Danio rerio lyplal1 palmitoyl-protein hydrolase

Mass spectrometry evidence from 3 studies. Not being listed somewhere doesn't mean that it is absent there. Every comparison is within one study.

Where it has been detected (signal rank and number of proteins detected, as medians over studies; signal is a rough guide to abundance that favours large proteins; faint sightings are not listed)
liver [rank 2000 of 5200 (1 study)]
ventricle [rank 3200 of 5000 (1 study)]

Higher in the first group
day 28 (late stationary phase) vs day 4 (early exponential phase), in zebrafish PAC2 embryonic cell line cultured cells: 3.2x (n=3)
day 18 (early stationary phase) vs day 7 (mid-exponential phase), in zebrafish PAC2 embryonic cell line cultured cells: 1.7x (n=3)